Scgb2b2, Secretoglobin family 2B member 2 in Mus musculus

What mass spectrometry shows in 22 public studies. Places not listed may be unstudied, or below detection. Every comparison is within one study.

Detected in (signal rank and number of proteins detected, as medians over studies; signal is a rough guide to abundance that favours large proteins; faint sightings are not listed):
tear fluid; #7 of 1300 (2 studies, 2 to 12)
lacrimal gland; #18 of 1500 (1 study)
saliva; #150 of 2700 (1 study)
oral lavage; #76 of 200 (1 study)
forepaw; #260 of 1800 (1 study)
blood serum; #210 of 430 (2 studies, 140 to 290)
blood plasma; #250 of 440 (3 studies, 170 to 810)
urine; #300 of 520 (4 studies, 90 to 320)
retina; #1600 of 3300 (4 studies, 950 to 3000)

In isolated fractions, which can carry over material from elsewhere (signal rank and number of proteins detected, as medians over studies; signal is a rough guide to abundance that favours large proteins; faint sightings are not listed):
blood serum, depleted of abundant proteins; #260 of 1700 (2 studies, 140 to 380)

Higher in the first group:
imiquimod with vehicle gel vs vehicle gel only, in back skin of adult mice: quantified only in IMQ + vehicle (n=6)